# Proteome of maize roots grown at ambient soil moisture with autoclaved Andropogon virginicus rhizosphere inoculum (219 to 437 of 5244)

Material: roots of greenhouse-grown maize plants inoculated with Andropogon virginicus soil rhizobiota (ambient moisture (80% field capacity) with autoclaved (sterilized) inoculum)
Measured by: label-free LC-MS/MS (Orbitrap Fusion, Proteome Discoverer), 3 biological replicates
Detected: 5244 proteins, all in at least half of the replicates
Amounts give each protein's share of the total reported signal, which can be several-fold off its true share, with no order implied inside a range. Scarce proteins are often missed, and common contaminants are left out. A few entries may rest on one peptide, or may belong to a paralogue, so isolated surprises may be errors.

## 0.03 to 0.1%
Gene or accession,Name
4CL,submitted name: 4-coumarate coenzyme A ligase
A0A317Y1G9,Proteasome subunit alpha type
A0A317Y710,T-complex protein 1 subunit delta
A0A317Y919,submitted name: 40S ribosomal protein S19
A0A317YCM0,Allene-oxide cyclase
A0A317YFJ4,40S ribosomal protein S7
A0A317YI42,V-type proton ATPase subunit a
A0A3L6DIP9,submitted name: Actin-7
A0A3L6DRK1,Methionine S-methyltransferase
A0A3L6E7C3,submitted name: 40S ribosomal protein S17-4
A0A3L6E9C3,submitted name: 60S ribosomal protein L18-3
A0A3L6ECB5,Usp domain-containing protein
A0A3L6EGR8,submitted name: Putative polygalacturonase
A0A3L6EPG5,Catalase
A0A3L6EVP3,submitted name: 26S protease regulatory subunit 8 A
A0A3L6FXL2,Dirigent protein
A0A3L6FYG1,submitted name: 60S ribosomal protein L12
A0A3L6FYX4,Glucose-6-phosphate isomerase
A0A3L6G502,submitted name: 40S ribosomal protein S16
A0A3L6G710,"submitted name: 2-oxoglutarate dehydrogenase, mitochondrial"
acc1a,Acetyl-CoA carboxylase
ADF3_2,submitted name: Actin-depolymerizing factor 3
At1g29880_0,Diadenosine tetraphosphate synthetase
At2g25430_1,submitted name: Putative clathrin assembly protein
At3g26720,Alpha-mannosidase
atp4,ATP synthase protein MI25
B4FLB0,protein-disulfide reductase
B4FN97,Isocitrate dehydrogenase
B4FT85,submitted name: Isochorismate synthase 1
B4FXR6,Uncharacterized protein
B6SHF6,submitted name: Mitochondrial-processing peptidase alpha subunit
B6SJH2,submitted name: 60S ribosomal protein L17
B6SLL8,Malate dehydrogenase
B6SP74,submitted name: Glycine-rich RNA-binding protein 2
B6SS48,submitted name: Outer mitochondrial membrane protein porin
B6STP1,submitted name: Stress responsive protein
B6T1L8,submitted name: 60S ribosomal protein L33-B
B6T1R0,submitted name: 60S ribosomal protein L22-2
B6T1V6,Calmodulin
B6TAE2,submitted name: 26S proteasome non-ATPase regulatory subunit 3
B6TAQ2,submitted name: 60S ribosomal protein L10-3
B6TC92,submitted name: 60S ribosomal protein L35
B6TCZ3,Malate dehydrogenase
B6TMS5,Pyruvate dehydrogenase E1 component subunit alpha
B6TQL4,Dirigent protein
B6U474,NAD(P)H dehydrogenase (quinone)
B6U7Y2,Glutathione peroxidase
B6UH15,submitted name: 60S ribosomal protein L34
B8A0E6,Fumarate hydratase
B8A0T6,Aspartate aminotransferase
B8A293,Glyceraldehyde-3-phosphate dehydrogenase
BG_0,submitted name: Basic 7S globulin
BIPE2_0,submitted name: Luminal-binding protein 2
C0PBL7,Uncharacterized protein
C4J473,Peptidase_M3 domain-containing protein
CCT6A,submitted name: T-complex protein 1 subunit zeta 1
cl2-2,submitted name: Legumin-like protein
CYCL_0,"submitted name: Cytochrome c1-1, heme protein, mitochondrial"
DIM_0,Delta(24)-sterol reductase
EDA2_0,submitted name: Putative serine protease EDA2
FDH,Alcohol dehydrogenase class-3
FLA9,submitted name: Fasciclin-like arabinogalactan protein 9
FRK1,Fructokinase-1
G6PGH1_1,"6-phosphogluconate dehydrogenase, decarboxylating"
GF14D_0,submitted name: 14-3-3-like protein GF14-D
GLSF,"Ferredoxin-dependent glutamate synthase, chloroplastic"
GLU1,"4-hydroxy-7-methoxy-3-oxo-3,4-dihydro-2H-1,4-benzoxazin-2-yl glucoside beta-D-glucosidase 1, chloroplastic"
GPT2_2,"submitted name: Glucose-6-phosphate/phosphate translocator 2, chloroplastic"
GSTF8_1,Glutathione transferase
Hb2,submitted name: Hemoglobin 2
HSP16.9A_3,submitted name: Class I heat shock protein 1
K7UCH1,CCT-theta
LDH,L-lactate dehydrogenase
LOC100136885,Superoxide dismutase
LOC100147731,submitted name: O-methyltransferase ZRP4
LOC100191320,CCT-beta
LOC100191453,submitted name: NADH dehydrogenase [ubiquinone] iron-sulfur protein 1 mitochondrial
LOC100191540,submitted name: Glycine-rich protein
LOC100191638,submitted name: Late embryogenesis abundant protein group 2
LOC100191912,submitted name: 60S ribosomal protein L13a-1
LOC100192072,submitted name: Fasciclin-like arabinogalactan protein 6
LOC100193398,Superoxide dismutase
LOC100193437,Importin subunit alpha
LOC100193696,submitted name: 60S ribosomal protein L11-1
LOC100216670,submitted name: Ras-related protein RABA2c
LOC100217069,submitted name: Nascent polypeptide-associated complex subunit alpha-like protein 3
LOC100272335,Ribosomal protein
LOC100272772,submitted name: Monodehydroascorbate reductase 5 mitochondrial
LOC100272855,T-complex protein 1 subunit eta
LOC100273246,V-type proton ATPase subunit C
LOC100273405,Elongation factor Tu
LOC100274292,submitted name: Hydroxyproline-rich glycoprotein family protein
LOC100276789,submitted name: 40S ribosomal protein S10-1
LOC100277287,"2,3-dimethylmalate lyase"
LOC100279351,Peroxidase
LOC100279573,Citrate synthase
LOC100279930,"Succinate dehydrogenase [ubiquinone] flavoprotein subunit, mitochondrial"
LOC100280465,submitted name: Ectonucleotide pyrophosphatase/phosphodiesterase 1
LOC100280574,V-type proton ATPase subunit H
LOC100281040,Aconitate hydratase
LOC100282303,submitted name: 26S proteasome non-ATPase regulatory subunit 6
LOC100282553,submitted name: Hyaluronan / mRNA binding family
LOC100282813,submitted name: Alpha-soluble NSF attachment protein
LOC100282849,submitted name: Alanine aminotransferase5
LOC100282948,ATP citrate synthase
LOC100282970,submitted name: Putative alcohol dehydrogenase superfamily protein
LOC100283392,Glutaredoxin-dependent peroxiredoxin
LOC100283417,Peptidylprolyl isomerase
LOC100283444,Aspartyl-tRNA synthetase
LOC100283595,"submitted name: Putative oxidoreductase, aldo/keto reductase family protein"
LOC100283650,Nucleoside diphosphate kinase
LOC100283716,CCT-alpha
LOC100283821,submitted name: Hsp20/alpha crystallin family protein
LOC100283878,submitted name: Actin-7
LOC100284499,Phospho-2-dehydro-3-deoxyheptonate aldolase
LOC100285268,submitted name: 60S ribosomal protein L26-1
LOC100285601,NAD(P)H dehydrogenase (quinone)
LOC100286153,5-methyltetrahydropteroyltriglutamate--homocysteine S-methyltransferase
LOC100286309,Elongation factor 1-alpha
LOC100381658,"Phosphoglycerate mutase (2,3-diphosphoglycerate-independent)"
LOC100382103,submitted name: 26S proteasome non-ATPase regulatory subunit 12 homolog B
LOC100382637,submitted name: Leukotriene A-4 hydrolase-like protein
LOC100383421,Glucose-6-phosphate 1-dehydrogenase
LOC100383446,Coatomer subunit beta
LOC100383510,submitted name: 26S protease regulatory subunit S10B homolog B
LOC100384174,Adenylate kinase
LOC100384866,Isoleucyl-tRNA synthetase
LOC100502231,Plasma membrane ATPase
LOC103634525,submitted name: Pathogenesis-related protein 10
LOC103638140,submitted name: Serine/threonine-protein phosphatase 2A 65 kDa regulatory subunit A beta isoform
LOC103638381,"Formate dehydrogenase, mitochondrial"
LOC103641592,submitted name: Double Clp-N motif-containing P-loop nucleoside triphosphate hydrolase superfamily protein
LOC103653580,Peptidyl-prolyl cis-trans isomerase
LOC118476174,Serine hydroxymethyltransferase
LOC541705,Pyruvate dehydrogenase E1 component subunit beta
LOC541780,submitted name: Chaperone protein ClpB1
LOC542251,submitted name: Dehydrin3
LOC542734,submitted name: Glutathione transferase5
LOC542749,Annexin
LOX4,Lipoxygenase
NIR,"Ferredoxin--nitrite reductase, chloroplastic"
O7,submitted name: Acyl activating enzyme
Os05g0461400,Histone H2A
Os05g0573700_4,Ketol-acid reductoisomerase
Os07g0201100_1,Coatomer subunit gamma
Os08g0548900_1,Proteasome subunit alpha type
PAF1_0,Proteasome subunit alpha type
PAP1_1,submitted name: Putative inactive purple acid phosphatase 1
PAT_1,submitted name: Bifunctional aspartate aminotransferase and glutamate/aspartate-prephenate aminotransferase
PBA1_1,Proteasome subunit beta
PBD1_1,Proteasome subunit beta
PBE1,Proteasome subunit beta
PFP-ALPHA,Pyrophosphate--fructose 6-phosphate 1-phosphotransferase subunit alpha
PHYT II,submitted name: Phytase
Px11,Peroxidase
Q41736,Ferredoxin--NADP(+) reductase
Q8L5G8,Phosphotransferase
Q94IQ9,submitted name: Putative methyl-binding domain protein MBD105
RAB7_1,submitted name: Ras-related protein Rab7
REFA1_2,Elongation factor 1-alpha
RPL21E_1,submitted name: 60S ribosomal protein L21-2
RPS25B_2,submitted name: 40S ribosomal protein S25-2
rps6-1,40S ribosomal protein S6
SAR1A_0,submitted name: GTP-binding protein SAR1A
SIR,"Sulfite reductase [ferredoxin], chloroplastic"
SPDSYN1_1,submitted name: Spermidine synthase 1
SYNC1,Asparagine--tRNA ligase
SYT1_0,submitted name: Synaptotagmin-1
TCEA1_5,"submitted name: Tuliposide A-converting enzyme 1, chloroplastic"
tolB_0,submitted name: Protein TolB
tolB_1,submitted name: Protein TolB
TPIC_0,"submitted name: Triosephosphate isomerase, chloroplastic"
TRXH_0,submitted name: Thioredoxin H-type
UREG,submitted name: Urease accessory protein G
VATP-P1_0,V-type proton ATPase proteolipid subunit
yqjG_0,submitted name: Glutathionyl-hydroquinone reductase YqjG
ZEAMMB73_Zm00001d003401,submitted name: 14-3-3-like protein GF14-6
ZEAMMB73_Zm00001d003923,Dihydrolipoyllysine-residue succinyltransferase
ZEAMMB73_Zm00001d004687,submitted name: O-methyltransferase ZRP4
ZEAMMB73_Zm00001d007031,submitted name: Chaperonin
ZEAMMB73_Zm00001d007215,submitted name: 26S proteasome regulatory subunit 4 homolog A
ZEAMMB73_Zm00001d008517,submitted name: Actin-interacting protein 1-2
ZEAMMB73_Zm00001d011130,submitted name: Nucleosome assembly protein 1
ZEAMMB73_Zm00001d011854,submitted name: Villin-2
ZEAMMB73_Zm00001d014073,submitted name: 60S ribosomal protein L23
ZEAMMB73_Zm00001d017274,Phenylalanine ammonia-lyase
ZEAMMB73_Zm00001d018409,submitted name: 26S protease regulatory subunit 6A homolog A
ZEAMMB73_Zm00001d018454,Glutathione reductase
ZEAMMB73_Zm00001d019221,submitted name: Nitrile-specifier protein 1
ZEAMMB73_Zm00001d019926,submitted name: Enoyl-[acyl-carrier-protein] reductase
ZEAMMB73_Zm00001d021891,Tubulin alpha chain
ZEAMMB73_Zm00001d023741,Alanine--tRNA ligase
ZEAMMB73_Zm00001d024242,submitted name: V-type proton ATPase subunit D
ZEAMMB73_Zm00001d026254,submitted name: 60S ribosomal protein L7-2
ZEAMMB73_Zm00001d026619,Pyruvate kinase
ZEAMMB73_Zm00001d028183,T-complex protein 1 subunit gamma
ZEAMMB73_Zm00001d031815,Patatin
ZEAMMB73_Zm00001d032282,Aminopeptidase
ZEAMMB73_Zm00001d033591,submitted name: Heat shock 70 kDa protein 6 chloroplastic
ZEAMMB73_Zm00001d034256,Glucose-6-phosphate isomerase
ZEAMMB73_Zm00001d038200,Guanosine nucleotide diphosphate dissociation inhibitor
ZEAMMB73_Zm00001d038374,60S ribosomal protein L36
ZEAMMB73_Zm00001d040850,Shikimate dehydrogenase
ZEAMMB73_Zm00001d042398,Dolichyl-diphosphooligosaccharide--protein glycosyltransferase subunit 2
ZEAMMB73_Zm00001d047548,submitted name: 17.0 kDa class II heat shock protein
ZEAMMB73_Zm00001d048707,Glycosyltransferase
ZEAMMB73_Zm00001d051872,submitted name: Aquaporin PIP1-5
ZEAMMB73_Zm00001d053813,submitted name: Cullin-associated NEDD8-dissociated protein 1
Zm00014a_000540,Coatomer subunit alpha
Zm00014a_000698,Proteasome subunit alpha type
Zm00014a_004875,submitted name: Protein transport protein SEC31 B
Zm00014a_008106,submitted name: Heterogeneous nuclear ribonucleoprotein 1
Zm00014a_012373,submitted name: Hsp70-Hsp90 organizing protein
Zm00014a_016789,E1 ubiquitin-activating enzyme
Zm00014a_023349,Peptidase_M24 domain-containing protein
Zm00014a_024412,60S ribosomal protein L13
Zm00014a_024933,submitted name: Serpin-ZXA
Zm00014a_032085,DUF7794 domain-containing protein
Zm00014a_043075,Uncharacterized protein